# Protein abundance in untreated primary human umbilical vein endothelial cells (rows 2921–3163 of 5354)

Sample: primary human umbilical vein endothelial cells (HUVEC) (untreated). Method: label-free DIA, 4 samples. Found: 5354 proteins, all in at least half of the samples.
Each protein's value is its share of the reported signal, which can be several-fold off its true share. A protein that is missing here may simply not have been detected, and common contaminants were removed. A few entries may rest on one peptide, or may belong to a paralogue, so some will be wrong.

2921. IWS1 (Protein IWS1 homolog)	44 ppm
2922. UBE2H (Ubiquitin-conjugating enzyme E2 H)	44 ppm
2923. WLS (Protein wntless homolog)	44 ppm
2924. CEPT1 (Choline/ethanolaminephosphotransferase 1)	44 ppm
2925. CD46 (Membrane cofactor protein)	44 ppm
2926. PALD1 (Paladin)	44 ppm
2927. KDM1A (Lysine-specific histone demethylase 1A)	44 ppm
2928. BCL10 (B-cell lymphoma/leukemia 10)	44 ppm
2929. ATP6V1C1 (V-type proton ATPase subunit C 1)	44 ppm
2930. LSM5 (U6 snRNA-associated Sm-like protein LSm5)	44 ppm
2931. COMMD1 (COMM domain-containing protein 1)	44 ppm
2932. OVCA2 (Esterase OVCA2)	44 ppm
2933. NEMF (Ribosome quality control complex subunit NEMF)	44 ppm
2934. UTP14A (U3 small nucleolar RNA-associated protein 14 homolog A)	44 ppm
2935. CREB1 (Cyclic AMP-responsive element-binding protein 1)	44 ppm
2936. LSM7 (U6 snRNA-associated Sm-like protein LSm7)	44 ppm
2937. PPP1R12C (Protein phosphatase 1 regulatory subunit 12C)	44 ppm
2938. TMEM126A (Transmembrane protein 126A)	44 ppm
2939. MTMR10 (Myotubularin-related protein 10)	44 ppm
2940. PTPRF (Receptor-type tyrosine-protein phosphatase F)	44 ppm
2941. VPS28 (Vacuolar protein sorting-associated protein 28 homolog)	44 ppm
2942. MED13 (Mediator of RNA polymerase II transcription subunit 13)	44 ppm
2943. GLMN (Glomulin)	44 ppm
2944. TP53RK (EKC/KEOPS complex subunit TP53RK)	44 ppm
2945. P2RX4 (P2X purinoceptor 4)	44 ppm
2946. POLR1D (DNA-directed RNA polymerases I and III subunit RPAC2)	44 ppm
2947. MRPS14 (Small ribosomal subunit protein uS14m)	44 ppm
2948. PWP2 (Periodic tryptophan protein 2 homolog)	44 ppm
2949. PRC1 (Protein regulator of cytokinesis 1)	43 ppm
2950. HOOK3 (Protein Hook homolog 3)	43 ppm
2951. SLC12A7 (Solute carrier family 12 member 7)	43 ppm
2952. SERF2 (Small EDRK-rich factor 2)	43 ppm
2953. TBC1D13 (TBC1 domain family member 13)	43 ppm
2954. FCN1 (Ficolin-1)	43 ppm
2955. GTF2A2 (Transcription initiation factor IIA subunit 2)	43 ppm
2956. MRPS18A (Large ribosomal subunit protein mL66)	43 ppm
2957. UTP6 (U3 small nucleolar RNA-associated protein 6 homolog)	43 ppm
2958. FAM136A (Protein FAM136A)	43 ppm
2959. TBC1D15 (TBC1 domain family member 15)	43 ppm
2960. YTHDC2 (3'-5' RNA helicase YTHDC2)	43 ppm
2961. GATD1 (Glutamine amidotransferase-like class 1 domain-containing protein 1)	43 ppm
2962. MTARC2 (Mitochondrial amidoxime reducing component 2)	43 ppm
2963. UBA5 (Ubiquitin-like modifier-activating enzyme 5)	43 ppm
2964. PIGT (GPI-anchor transamidase component PIGT)	43 ppm
2965. EMC7 (Endoplasmic reticulum membrane protein complex subunit 7)	43 ppm
2966. RERE (Arginine-glutamic acid dipeptide repeats protein)	43 ppm
2967. ALDH6A1 (Methylmalonate-semialdehyde/malonate-semialdehyde dehydrogenase [acylating], mitochondrial)	43 ppm
2968. NME3 (Nucleoside diphosphate kinase 3)	43 ppm
2969. GOLPH3 (Golgi phosphoprotein 3)	43 ppm
2970. SNAP29 (Synaptosomal-associated protein 29)	43 ppm
2971. ECHDC1 (Ethylmalonyl-CoA decarboxylase)	43 ppm
2972. PYCR2 (Pyrroline-5-carboxylate reductase 2)	43 ppm
2973. LAS1L (Ribosomal biogenesis protein LAS1L)	43 ppm
2974. USP47 (Ubiquitin carboxyl-terminal hydrolase 47)	43 ppm
2975. ARR3 (Arrestin-C)	43 ppm
2976. PTGES2 (Prostaglandin E synthase 2)	43 ppm
2977. APOO (MICOS complex subunit MIC26)	43 ppm
2978. RUFY1 (RUN and FYVE domain-containing protein 1)	43 ppm
2979. SYNJ2BP (Synaptojanin-2-binding protein)	43 ppm
2980. FAM114A2 (Protein FAM114A2)	43 ppm
2981. NAPRT (Nicotinate phosphoribosyltransferase)	43 ppm
2982. PPP2R5C (Serine/threonine-protein phosphatase 2A 56 kDa regulatory subunit gamma isoform)	43 ppm
2983. THEM6 (Protein THEM6)	42 ppm
2984. USP15 (Ubiquitin carboxyl-terminal hydrolase 15)	42 ppm
2985. VAPB (Vesicle-associated membrane protein-associated protein B/C)	42 ppm
2986. DCXR (L-xylulose reductase)	42 ppm
2987. FMNL3 (Formin-like protein 3)	42 ppm
2988. GOLIM4 (Golgi integral membrane protein 4)	42 ppm
2989. FNBP1L (Formin-binding protein 1-like)	42 ppm
2990. POLDIP2 (Polymerase delta-interacting protein 2)	42 ppm
2991. ATP6V0A1 (V-type proton ATPase 116 kDa subunit a 1)	42 ppm
2992. PTMS (Parathymosin)	42 ppm
2993. PAK4 (Serine/threonine-protein kinase PAK 4)	42 ppm
2994. NUP58 (Nucleoporin p58/p45)	42 ppm
2995. NRP2 (Neuropilin-2)	42 ppm
2996. TSR1 (Pre-rRNA-processing protein TSR1 homolog)	42 ppm
2997. ARFIP2 (Arfaptin-2)	42 ppm
2998. PI4K2A (Phosphatidylinositol 4-kinase type 2-alpha)	42 ppm
2999. SDSL (Serine dehydratase-like)	42 ppm
3000. EMCN (Endomucin)	42 ppm
3001. ADISSP (Adipose-secreted signaling protein)	42 ppm
3002. SPR (Sepiapterin reductase)	42 ppm
3003. BCS1L (Mitochondrial chaperone BCS1)	42 ppm
3004. ME1 (NADP-dependent malic enzyme)	42 ppm
3005. CORO7 (Coronin-7)	42 ppm
3006. CLASP2 (CLIP-associating protein 2)	42 ppm
3007. RAVER1 (Ribonucleoprotein PTB-binding 1)	42 ppm
3008. PARP14 (Protein mono-ADP-ribosyltransferase PARP14)	42 ppm
3009. MRPL3 (Large ribosomal subunit protein uL3m)	42 ppm
3010. DOCK1 (Dedicator of cytokinesis protein 1)	42 ppm
3011. UBE2A (Ubiquitin-conjugating enzyme E2 A)	42 ppm
3012. TEK (Angiopoietin-1 receptor)	42 ppm
3013. WDR12 (Ribosome biogenesis protein WDR12)	42 ppm
3014. MRPL46 (Large ribosomal subunit protein mL46)	42 ppm
3015. SDF2 (Stromal cell-derived factor 2)	42 ppm
3016. MOB4 (MOB-like protein phocein)	42 ppm
3017. FBN1 (Fibrillin-1)	42 ppm
3018. PTBP3 (Polypyrimidine tract-binding protein 3)	42 ppm
3019. SCYL2 (SCY1-like protein 2)	42 ppm
3020. ALG2 (Alpha-1,3/1,6-mannosyltransferase ALG2)	42 ppm
3021. ABI3 (ABI gene family member 3)	42 ppm
3022. RBM10 (RNA-binding protein 10)	41 ppm
3023. MYCT1 (Myc target protein 1)	41 ppm
3024. ARL6IP4 (ADP-ribosylation factor-like protein 6-interacting protein 4)	41 ppm
3025. TBL1XR1 (F-box-like/WD repeat-containing protein TBL1XR1)	41 ppm
3026. PIK3C3 (Phosphatidylinositol 3-kinase catalytic subunit type 3)	41 ppm
3027. SNX5 (Sorting nexin-5)	41 ppm
3028. DCAF13 (DDB1- and CUL4-associated factor 13)	41 ppm
3029. CARD16 (Caspase recruitment domain-containing protein 16)	41 ppm
3030. NUP153 (Nuclear pore complex protein Nup153)	41 ppm
3031. SEPTIN8 (Septin-8)	41 ppm
3032. UQCR10 (Cytochrome b-c1 complex subunit 9)	41 ppm
3033. SELENON (Selenoprotein N)	41 ppm
3034. SNX18 (Sorting nexin-18)	41 ppm
3035. GTPBP1 (GTP-binding protein 1)	41 ppm
3036. CCDC82 (Coiled-coil domain-containing protein 82)	41 ppm
3037. ETV6 (Transcription factor ETV6)	41 ppm
3038. HK2 (Hexokinase-2)	41 ppm
3039. CCDC93 (Coiled-coil domain-containing protein 93)	41 ppm
3040. VTI1B (Vesicle transport through interaction with t-SNAREs homolog 1B)	41 ppm
3041. BIRC6 (Dual E2 ubiquitin-conjugating enzyme/E3 ubiquitin-protein ligase BIRC6)	41 ppm
3042. TEX10 (Testis-expressed protein 10)	41 ppm
3043. ASAH2 (Neutral ceramidase)	41 ppm
3044. CHMP4A (Charged multivesicular body protein 4a)	41 ppm
3045. MPRIP (Myosin phosphatase Rho-interacting protein)	41 ppm
3046. UBE2L6 (Ubiquitin/ISG15-conjugating enzyme E2 L6)	41 ppm
3047. SELENOT (Thioredoxin reductase-like selenoprotein T)	41 ppm
3048. PARP4 (Protein mono-ADP-ribosyltransferase PARP4)	41 ppm
3049. CD34 (Hematopoietic progenitor cell antigen CD34)	41 ppm
3050. NFKB1 (Nuclear factor NF-kappa-B p105 subunit)	41 ppm
3051. KIF2A (Kinesin-like protein KIF2A)	41 ppm
3052. NHERF1 (Na(+)/H(+) exchange regulatory cofactor NHE-RF1)	41 ppm
3053. DTD1 (D-aminoacyl-tRNA deacylase 1)	41 ppm
3054. PHF6 (PHD finger protein 6)	41 ppm
3055. SETD3 (Actin-histidine N-methyltransferase)	41 ppm
3056. TUBAL3 (Tubulin alpha chain-like 3)	41 ppm
3057. AMPH (Amphiphysin)	41 ppm
3058. ABCC1 (Multidrug resistance-associated protein 1)	41 ppm
3059. MRPS30 (Large ribosomal subunit protein mL65)	41 ppm
3060. GATAD2B (Transcriptional repressor p66-beta)	41 ppm
3061. MRI1 (Methylthioribose-1-phosphate isomerase)	41 ppm
3062. FOXO1 (Forkhead box protein O1)	41 ppm
3063. BPNT1 (3'(2'),5'-bisphosphate nucleotidase 1)	41 ppm
3064. UBXN7 (UBX domain-containing protein 7)	41 ppm
3065. SEC24A (Protein transport protein Sec24A)	41 ppm
3066. EXOC1 (Exocyst complex component 1)	41 ppm
3067. PPCS (Phosphopantothenate--cysteine ligase)	41 ppm
3068. CCAR1 (Cell division cycle and apoptosis regulator protein 1)	41 ppm
3069. NLE1 (Notchless protein homolog 1)	41 ppm
3070. TMEM14C (Transmembrane protein 14C)	40 ppm
3071. PRKAR1B (cAMP-dependent protein kinase type I-beta regulatory subunit)	40 ppm
3072. KYAT3 (Kynurenine--oxoglutarate transaminase 3)	40 ppm
3073. MRPL44 (Large ribosomal subunit protein mL44)	40 ppm
3074. PPIG (Peptidyl-prolyl cis-trans isomerase G)	40 ppm
3075. ABR (Active breakpoint cluster region-related protein)	40 ppm
3076. SOD2 (Superoxide dismutase [Mn], mitochondrial)	40 ppm
3077. AKT3 (RAC-gamma serine/threonine-protein kinase)	40 ppm
3078. BLMH (Bleomycin hydrolase)	40 ppm
3079. CTTNBP2NL (CTTNBP2 N-terminal-like protein)	40 ppm
3080. AGTRAP (Type-1 angiotensin II receptor-associated protein)	40 ppm
3081. NLN (Neurolysin, mitochondrial)	40 ppm
3082. MRPL20 (Large ribosomal subunit protein bL20m)	40 ppm
3083. HEATR3 (HEAT repeat-containing protein 3)	40 ppm
3084. ABHD16A (Phosphatidylserine lipase ABHD16A)	40 ppm
3085. IMP3 (U3 small nucleolar ribonucleoprotein protein IMP3)	40 ppm
3086. LARP4B (La-related protein 4B)	40 ppm
3087. NIPSNAP3A (Protein NipSnap homolog 3A)	40 ppm
3088. ANO10 (Anoctamin-10)	40 ppm
3089. TBCD (Tubulin-specific chaperone D)	40 ppm
3090. RHOT2 (Mitochondrial Rho GTPase 2)	40 ppm
3091. NTMT1 (N-terminal Xaa-Pro-Lys N-methyltransferase 1)	40 ppm
3092. PKIG (cAMP-dependent protein kinase inhibitor gamma)	40 ppm
3093. SLC2A1 (Solute carrier family 2, facilitated glucose transporter member 1)	40 ppm
3094. HIP1 (Huntingtin-interacting protein 1)	40 ppm
3095. YTHDF3 (YTH domain-containing family protein 3)	40 ppm
3096. MYO1B (Unconventional myosin-Ib)	40 ppm
3097. SPECC1L (Cytospin-A)	40 ppm
3098. BIN1 (Myc box-dependent-interacting protein 1)	40 ppm
3099. DNMBP (Dynamin-binding protein)	40 ppm
3100. BABAM2 (BRISC and BRCA1-A complex member 2)	40 ppm
3101. NDRG1 (Protein NDRG1)	40 ppm
3102. TCEAL3 (Transcription elongation factor A protein-like 3)	40 ppm
3103. NDUFB6 (NADH dehydrogenase [ubiquinone] 1 beta subcomplex subunit 6)	40 ppm
3104. HMGN5 (High mobility group nucleosome-binding domain-containing protein 5)	40 ppm
3105. LYPLAL1 (Lysophospholipase-like protein 1)	40 ppm
3106. NIT2 (Omega-amidase NIT2)	40 ppm
3107. LSS (Lanosterol synthase)	39 ppm
3108. C12orf57 (Protein C10)	39 ppm
3109. COMMD4 (COMM domain-containing protein 4)	39 ppm
3110. PALS1 (Protein PALS1)	39 ppm
3111. SEC62 (Translocation protein SEC62)	39 ppm
3112. SYNPO2 (Synaptopodin-2)	39 ppm
3113. LRRC40 (Leucine-rich repeat-containing protein 40)	39 ppm
3114. ADD3 (Gamma-adducin)	39 ppm
3115. METTL1 (tRNA (guanine-N(7)-)-methyltransferase)	39 ppm
3116. GOSR1 (Golgi SNAP receptor complex member 1)	39 ppm
3117. CWC15 (Spliceosome-associated protein CWC15 homolog)	39 ppm
3118. METAP2 (Methionine aminopeptidase 2)	39 ppm
3119. MYL9 (Myosin regulatory light polypeptide 9)	39 ppm
3120. SLC30A1 (Proton-coupled zinc antiporter SLC30A1)	39 ppm
3121. TMX4 (Thioredoxin-related transmembrane protein 4)	39 ppm
3122. PBXIP1 (Pre-B-cell leukemia transcription factor-interacting protein 1)	39 ppm
3123. SH3GLB2 (Endophilin-B2)	39 ppm
3124. CPQ (Carboxypeptidase Q)	39 ppm
3125. MRPL28 (Large ribosomal subunit protein bL28m)	39 ppm
3126. DLGAP5 (Disks large-associated protein 5)	39 ppm
3127. SNX17 (Sorting nexin-17)	39 ppm
3128. RBM42 (RNA-binding protein 42)	39 ppm
3129. TIMM9 (Mitochondrial import inner membrane translocase subunit Tim9)	39 ppm
3130. OSGEP (tRNA N6-adenosine threonylcarbamoyltransferase)	39 ppm
3131. TIMM8B (Mitochondrial import inner membrane translocase subunit Tim8 B)	39 ppm
3132. CAND2 (Cullin-associated NEDD8-dissociated protein 2)	39 ppm
3133. GSTM2 (Glutathione S-transferase Mu 2)	39 ppm
3134. ANKRD17 (Ankyrin repeat domain-containing protein 17)	39 ppm
3135. TXNDC9 (Thioredoxin domain-containing protein 9)	39 ppm
3136. STUB1 (E3 ubiquitin-protein ligase CHIP)	39 ppm
3137. CASP6 (Caspase-6)	39 ppm
3138. CLNS1A (Methylosome subunit pICln)	39 ppm
3139. RAB23 (Ras-related protein Rab-23)	39 ppm
3140. ZNF830 (Zinc finger protein 830)	39 ppm
3141. PLSCR4 (Phospholipid scramblase 4)	39 ppm
3142. PRKRA (Interferon-inducible double-stranded RNA-dependent protein kinase activator A)	38 ppm
3143. RNF40 (E3 ubiquitin-protein ligase BRE1B)	38 ppm
3144. EDC3 (Enhancer of mRNA-decapping protein 3)	38 ppm
3145. GNG5 (Guanine nucleotide-binding protein G(I)/G(S)/G(O) subunit gamma-5)	38 ppm
3146. ARVCF (Splicing regulator ARVCF)	38 ppm
3147. DTNBP1 (Dysbindin)	38 ppm
3148. MAFF (Transcription factor MafF)	38 ppm
3149. MYH13 (Myosin-13)	38 ppm
3150. DCTN6 (Dynactin subunit 6)	38 ppm
3151. SPRYD4 (SPRY domain-containing protein 4)	38 ppm
3152. GBP4 (Guanylate-binding protein 4)	38 ppm
3153. GNA13 (Guanine nucleotide-binding protein subunit alpha-13)	38 ppm
3154. TIMM8A (Mitochondrial import inner membrane translocase subunit Tim8 A)	38 ppm
3155. TSNAX (Translin-associated protein X)	38 ppm
3156. DNAJC16 (DnaJ homolog subfamily C member 16)	38 ppm
3157. GSK3B (Glycogen synthase kinase-3 beta)	38 ppm
3158. ATP13A1 (Endoplasmic reticulum transmembrane helix translocase)	38 ppm
3159. ARMCX1 (Armadillo repeat-containing X-linked protein 1)	38 ppm
3160. GYS1 (Glycogen [starch] synthase, muscle)	38 ppm
3161. ASRGL1 (Isoaspartyl peptidase/L-asparaginase)	38 ppm
3162. TRIM21 (E3 ubiquitin-protein ligase TRIM21)	38 ppm
3163. TAPBP (Tapasin)	38 ppm